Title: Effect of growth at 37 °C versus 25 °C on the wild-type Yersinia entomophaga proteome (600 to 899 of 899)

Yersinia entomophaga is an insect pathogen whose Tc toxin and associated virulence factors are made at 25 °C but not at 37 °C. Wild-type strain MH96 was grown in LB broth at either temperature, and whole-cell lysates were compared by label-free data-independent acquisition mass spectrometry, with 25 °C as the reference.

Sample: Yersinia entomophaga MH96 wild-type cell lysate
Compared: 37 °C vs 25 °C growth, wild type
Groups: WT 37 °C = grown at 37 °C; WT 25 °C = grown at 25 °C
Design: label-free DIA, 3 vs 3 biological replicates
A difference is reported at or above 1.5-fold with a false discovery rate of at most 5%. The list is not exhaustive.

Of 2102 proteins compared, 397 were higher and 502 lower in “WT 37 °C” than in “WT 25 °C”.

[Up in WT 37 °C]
PL78_09660: 1.8-fold, 3/3 agree; PL78_04630: 1.8-fold, 3/3 agree; PL78_10460: 1.8-fold, 3/3 agree; PL78_01320: 1.8-fold, 3/3 agree; moaC: 1.8-fold, 3/3 agree; mnmC: 1.8-fold, 3/3 agree; PL78_07710: 1.8-fold, 3/3 agree; PL78_03650: 1.8-fold, 3/3 agree; frr: 1.8-fold, 3/3 agree; PL78_15425: 1.8-fold, 3/3 agree; proA: 1.7-fold, 3/3 agree; PL78_00855: 1.7-fold, 3/3 agree; rne: 1.7-fold, 3/3 agree; PL78_01020: 1.7-fold, 3/3 agree; ribD: 1.7-fold, 3/3 agree; pdxA: 1.7-fold, 3/3 agree; PL78_03105: 1.7-fold, 3/3 agree; PL78_15635: 1.7-fold, 3/3 agree; PL78_02200: 1.7-fold, 3/3 agree; PL78_10690: 1.7-fold, 3/3 agree; PL78_04990: 1.7-fold, 3/3 agree; PL78_14145: 1.7-fold, 3/3 agree.
PL78_01305: 1.7-fold, 3/3 agree; PL78_04375: 1.7-fold, 3/3 agree; PL78_06440: 1.7-fold, 3/3 agree; PL78_02800: 1.7-fold, 3/3 agree; PL78_01485: 1.7-fold, 3/3 agree; PL78_02430: 1.7-fold, 3/3 agree; PL78_07040: 1.7-fold, 3/3 agree; PL78_16840: 1.7-fold, 3/3 agree; PL78_11785: 1.7-fold, 3/3 agree; gabD: 1.7-fold, 3/3 agree; pyrH: 1.7-fold, 3/3 agree; uvrB: 1.7-fold, 3/3 agree; PL78_10215: 1.7-fold, 3/3 agree; PL78_10825: 1.7-fold, 3/3 agree; dadA: 1.7-fold, 3/3 agree; PL78_02030: 1.7-fold, 3/3 agree; PL78_10595: 1.7-fold, 3/3 agree; PL78_04430: 1.7-fold, 3/3 agree; purC: 1.7-fold, 3/3 agree; PL78_05590: 1.7-fold, 3/3 agree; PL78_12765: 1.7-fold, 3/3 agree; ompR: 1.7-fold, 3/3 agree.
PL78_01610: 1.7-fold, 3/3 agree; glpQ: 1.7-fold, 3/3 agree; cysB: 1.7-fold, 3/3 agree; PL78_06730: 1.7-fold, 3/3 agree; glnA: 1.7-fold, 3/3 agree; tyrA: 1.7-fold, 3/3 agree; PL78_05935: 1.7-fold, 3/3 agree; PL78_03155: 1.7-fold, 3/3 agree; PL78_06020: 1.7-fold, 3/3 agree; PL78_10425: 1.6-fold, 3/3 agree; PL78_11130: 1.6-fold, 3/3 agree; ddl: 1.6-fold, 3/3 agree; PL78_08900: 1.6-fold, 3/3 agree; rlpA: 1.6-fold, 3/3 agree; PL78_17745: 1.6-fold, 3/3 agree; PL78_16835: 1.6-fold, 3/3 agree; gcvP: 1.6-fold, 3/3 agree; dxr: 1.6-fold, 3/3 agree; purL: 1.6-fold, 3/3 agree; glgC: 1.6-fold, 3/3 agree; mdoH: 1.6-fold, 3/3 agree; PL78_05660: 1.6-fold, 3/3 agree.
PL78_02960: 1.6-fold, 3/3 agree; tpiA: 1.6-fold, 3/3 agree; hisI: 1.6-fold, 3/3 agree; pyrB: 1.6-fold, 3/3 agree; PL78_02270: 1.6-fold, 3/3 agree; PL78_09115: 1.6-fold, 3/3 agree; PL78_12945: 1.6-fold, 3/3 agree; PL78_02210: 1.6-fold, 3/3 agree; nirD: 1.6-fold, 3/3 agree; pntA: 1.6-fold, 3/3 agree; PL78_06025: 1.6-fold, 3/3 agree; PL78_04895: 1.6-fold, 3/3 agree; purH: 1.6-fold, 3/3 agree; PL78_03845: 1.6-fold, 3/3 agree; PL78_01205: 1.6-fold, 3/3 agree; PL78_01605: 1.6-fold, 3/3 agree; tas: 1.6-fold, 3/3 agree; PL78_00605: 1.6-fold, 3/3 agree; ilvH: 1.6-fold, 3/3 agree; PL78_11905: 1.6-fold, 3/3 agree; PL78_17060: 1.6-fold, 3/3 agree; recB: 1.6-fold, 3/3 agree.
lpoB: 1.6-fold, 3/3 agree; PL78_13745: 1.6-fold, 3/3 agree; PL78_09345: 1.6-fold, 3/3 agree; PL78_16605: 1.6-fold, 3/3 agree; fabG: 1.6-fold, 3/3 agree; PL78_16025: 1.5-fold, 3/3 agree; aceE: 1.5-fold, 3/3 agree; cls: 1.5-fold, 3/3 agree; PL78_15365: 1.5-fold, 3/3 agree; mscL: 1.5-fold, 3/3 agree; PL78_00340: 1.5-fold, 3/3 agree; PL78_08790: 1.5-fold, 3/3 agree; lpxA: 1.5-fold, 3/3 agree; PL78_05200: 1.5-fold, 3/3 agree; dapD: 1.5-fold, 3/3 agree; PL78_01930: 1.5-fold, 3/3 agree; PL78_12715: 1.5-fold, 3/3 agree; sufC: 1.5-fold, 3/3 agree; minC: 1.5-fold, 3/3 agree; fbp: 1.5-fold, 3/3 agree; PL78_14630: 1.5-fold, 3/3 agree; PL78_16870: 1.5-fold, 3/3 agree.
carA: 1.5-fold, 3/3 agree; PL78_17805: 1.5-fold, 3/3 agree; PL78_05980: 1.5-fold, 3/3 agree; fur: 1.5-fold, 3/3 agree; PL78_14855: 1.5-fold, 3/3 agree; PL78_10195: 1.5-fold, 3/3 agree; modA: 1.5-fold, 3/3 agree; pntB: 1.5-fold, 3/3 agree; PL78_12760: 1.5-fold, 3/3 agree; PL78_16850: 1.5-fold, 3/3 agree; argP: 1.5-fold, 3/3 agree; PL78_11450: 1.5-fold, 3/3 agree; pgi: 1.5-fold, 3/3 agree; PL78_17070: 1.5-fold, 3/3 agree.

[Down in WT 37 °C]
PL78_09785: 2.3-fold, 3/3 agree; rnb: 2.3-fold, 3/3 agree; PL78_15435: 2.3-fold, 3/3 agree; PL78_17355: 2.3-fold, 3/3 agree; rpsK: 2.2-fold, 3/3 agree; PL78_15125: 2.2-fold, 3/3 agree; PL78_01825: 2.2-fold, 3/3 agree; clpX: 2.2-fold, 3/3 agree; PL78_16625: 2.2-fold, 3/3 agree; PL78_10390: 2.2-fold, 3/3 agree; PL78_18990: 2.2-fold, 3/3 agree; PL78_10735: 2.2-fold, 3/3 agree; putA: 2.2-fold, 3/3 agree; PL78_04685: 2.2-fold, 3/3 agree; PL78_08325: 2.2-fold, 3/3 agree; PL78_09790: 2.2-fold, 3/3 agree; sirA: 2.2-fold, 3/3 agree; proQ: 2.2-fold, 3/3 agree; PL78_06470: 2.2-fold, 3/3 agree; lpxK: 2.2-fold, 3/3 agree; PL78_15370: 2.2-fold, 3/3 agree; dnaA: 2.2-fold, 3/3 agree; PL78_16360: 2.2-fold, 3/3 agree; rlmM: 2.2-fold, 3/3 agree; PL78_04870: 2.2-fold, 3/3 agree; btuB: 2.1-fold, 3/3 agree; ppc: 2.1-fold, 3/3 agree.
PL78_13640: 2.1-fold, 3/3 agree; PL78_16705: 2.1-fold, 3/3 agree; nfuA: 2.1-fold, 3/3 agree; PL78_17200: 2.1-fold, 3/3 agree; PL78_11385: 2.1-fold, 3/3 agree; aroA: 2.1-fold, 3/3 agree; queF: 2.1-fold, 3/3 agree; PL78_13335: 2.1-fold, 3/3 agree; panB: 2.1-fold, 3/3 agree; PL78_15675: 2.1-fold, 3/3 agree; sthA: 2.1-fold, 3/3 agree; PL78_00835: 2-fold, 3/3 agree; actP: 2-fold, 3/3 agree; PL78_02550: 2-fold, 3/3 agree; PL78_04535: 2-fold, 3/3 agree; feoB: 2-fold, 3/3 agree; PL78_03950: 2-fold, 3/3 agree; rcsF: 2-fold, 3/3 agree; PL78_01950: 2-fold, 3/3 agree; rpsQ: 2-fold, 3/3 agree; PL78_03075: 2-fold, 3/3 agree; PL78_13850: 2-fold, 2/2 agree; rhlE: 2-fold, 3/3 agree; PL78_18695: 2-fold, 3/3 agree; PL78_01035: 2-fold, 3/3 agree; PL78_00750: 2-fold, 3/3 agree; PL78_10320: 2-fold, 3/3 agree.
glnH: 2-fold, 3/3 agree; PL78_04085: 2-fold, 3/3 agree; efp: 2-fold, 3/3 agree; uvrD: 2-fold, 3/3 agree; lpxB: 2-fold, 3/3 agree; PL78_12995: 2-fold, 3/3 agree; PL78_15140: 1.9-fold, 3/3 agree; uppP: 1.9-fold, 3/3 agree; azoR: 1.9-fold, 3/3 agree; dbpA: 1.9-fold, 3/3 agree; PL78_09510: 1.9-fold, 3/3 agree; PL78_15940: 1.9-fold, 3/3 agree; rplI: 1.9-fold, 3/3 agree; rpsF: 1.9-fold, 3/3 agree; msrB: 1.9-fold, 3/3 agree; PL78_16540: 1.9-fold, 3/3 agree; PL78_04845: 1.9-fold, 3/3 agree; asnB: 1.9-fold, 3/3 agree; PL78_05350: 1.9-fold, 3/3 agree; PL78_09465: 1.9-fold, 3/3 agree; glgB: 1.9-fold, 3/3 agree; PL78_17505: 1.9-fold, 3/3 agree; PL78_04620: 1.9-fold, 3/3 agree; PL78_17490: 1.9-fold, 3/3 agree; PL78_15630: 1.9-fold, 3/3 agree; PL78_04135: 1.9-fold, 3/3 agree; PL78_11730: 1.9-fold, 3/3 agree.
cdsA: 1.9-fold, 2/2 agree; PL78_17835: 1.9-fold, 3/3 agree; rimP: 1.9-fold, 3/3 agree; fadB: 1.8-fold, 3/3 agree; PL78_15840: 1.8-fold, 3/3 agree; PL78_05175: 1.8-fold, 3/3 agree; lapA: 1.8-fold, 3/3 agree; PL78_00810: 1.8-fold, 3/3 agree; PL78_11710: 1.8-fold, 3/3 agree; secY: 1.8-fold, 3/3 agree; menC: 1.8-fold, 3/3 agree; bipA: 1.8-fold, 3/3 agree; dusA: 1.8-fold, 3/3 agree; nuoH: 1.8-fold, 3/3 agree; rplF: 1.8-fold, 3/3 agree; PL78_09040: 1.8-fold, 3/3 agree; PL78_13340: 1.8-fold, 3/3 agree; PL78_16800: 1.8-fold, 3/3 agree; PL78_13555: 1.8-fold, 3/3 agree; menF: 1.8-fold, 3/3 agree; PL78_02565: 1.8-fold, 3/3 agree; metL: 1.8-fold, 3/3 agree; PL78_02840: 1.8-fold, 3/3 agree; PL78_02555: 1.8-fold, 3/3 agree; yidC: 1.8-fold, 3/3 agree; fadA: 1.8-fold, 3/3 agree; PL78_02640: 1.8-fold, 3/3 agree.
pnp: 1.8-fold, 3/3 agree; PL78_17125: 1.8-fold, 3/3 agree; rapA: 1.8-fold, 3/3 agree; rpsA: 1.8-fold, 3/3 agree; pcnB: 1.8-fold, 3/3 agree; PL78_05410: 1.8-fold, 3/3 agree; znuC: 1.8-fold, 3/3 agree; hda: 1.8-fold, 3/3 agree; PL78_04155: 1.7-fold, 3/3 agree; PL78_00680: 1.7-fold, 3/3 agree; zapC: 1.7-fold, 3/3 agree; PL78_14135: 1.7-fold, 3/3 agree; PL78_03065: 1.7-fold, 3/3 agree; aroE: 1.7-fold, 3/3 agree; ubiG: 1.7-fold, 3/3 agree; PL78_05405: 1.7-fold, 3/3 agree; acs: 1.7-fold, 3/3 agree; rpsB: 1.7-fold, 3/3 agree; PL78_11560: 1.7-fold, 3/3 agree; coaA: 1.7-fold, 3/3 agree; PL78_04150: 1.7-fold, 3/3 agree; serB: 1.7-fold, 3/3 agree; PL78_13445: 1.7-fold, 3/3 agree; gyrB: 1.7-fold, 3/3 agree; der: 1.7-fold, 3/3 agree; PL78_01865: 1.7-fold, 3/3 agree; PL78_04985: 1.7-fold, 3/3 agree.
kdpA: 1.6-fold, 3/3 agree; PL78_17215: 1.6-fold, 3/3 agree; tpx: 1.6-fold, 3/3 agree; ansA: 1.6-fold, 3/3 agree; PL78_02490: 1.6-fold, 3/3 agree; rrmJ: 1.6-fold, 3/3 agree; mrcA: 1.6-fold, 3/3 agree; gldA: 1.6-fold, 3/3 agree; PL78_11540: 1.6-fold, 3/3 agree; PL78_11940: 1.6-fold, 3/3 agree; rlmL: 1.6-fold, 3/3 agree; oppB: 1.6-fold, 3/3 agree; lamB: 1.6-fold, 3/3 agree; PL78_05900: 1.6-fold, 3/3 agree; PL78_08130: 1.6-fold, 3/3 agree; tgt: 1.6-fold, 3/3 agree; orn: 1.6-fold, 3/3 agree; PL78_11390: 1.6-fold, 3/3 agree; PL78_11530: 1.6-fold, 3/3 agree; murA: 1.6-fold, 3/3 agree; PL78_00895: 1.6-fold, 3/3 agree; PL78_10995: 1.6-fold, 3/3 agree; PL78_05570: 1.6-fold, 3/3 agree; trmB: 1.6-fold, 3/3 agree; PL78_05195: 1.6-fold, 3/3 agree; PL78_17360: 1.6-fold, 3/3 agree; arcA: 1.6-fold, 3/3 agree.
malQ: 1.6-fold, 3/3 agree; PL78_15930: 1.6-fold, 3/3 agree; PL78_10740: 1.6-fold, 3/3 agree; ksgA: 1.6-fold, 3/3 agree; PL78_02070: 1.6-fold, 3/3 agree; topA: 1.5-fold, 3/3 agree; oppD: 1.5-fold, 3/3 agree; ubiC: 1.5-fold, 3/3 agree; PL78_11485: 1.5-fold, 3/3 agree; PL78_11755: 1.5-fold, 3/3 agree; mukE: 1.5-fold, 3/3 agree; PL78_06745: 1.5-fold, 3/3 agree; mreB: 1.5-fold, 3/3 agree; rpsJ: 1.5-fold, 3/3 agree.